TG O-50:2

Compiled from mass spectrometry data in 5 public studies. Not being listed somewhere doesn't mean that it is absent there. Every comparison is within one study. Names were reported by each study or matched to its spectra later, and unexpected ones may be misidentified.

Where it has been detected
blood plasma (Homo sapiens): 1 study
HT-1080 cells (Homo sapiens): 1 study
heart ventricle (Mus musculus): 1 study
blood plasma (Mus musculus): 1 study

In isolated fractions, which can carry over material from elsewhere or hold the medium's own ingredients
skeletal muscle, mitochondria (Homo sapiens): 1 study
kidney cortex, mitochondria (Rattus norvegicus): 1 study

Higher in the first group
blood plasma of 26-week-old female mice; alkylglycerol diet vs standard chow, in dilated cardiomyopathy: 12-fold (n=7)
blood plasma of 26-week-old female mice; alkylglycerol diet vs standard chow, in non-transgenic mice: 16-fold (n=11)
blood plasma of 26-week-old male mice; alkylglycerol diet vs standard chow, in dilated cardiomyopathy: 2.3-fold (n=8)
ventricles of 26-week-old female mice; alkylglycerol diet vs standard chow, in dilated cardiomyopathy: 45-fold (n=7)
ventricles of 26-week-old female mice; alkylglycerol diet vs standard chow, in non-transgenic mice: 62-fold (n=11)
ventricles of 26-week-old male mice; alkylglycerol diet vs standard chow, in dilated cardiomyopathy: 9.1-fold (n=8)
ventricles of 26-week-old male mice; alkylglycerol diet vs standard chow, in non-transgenic mice: 25-fold (n=7)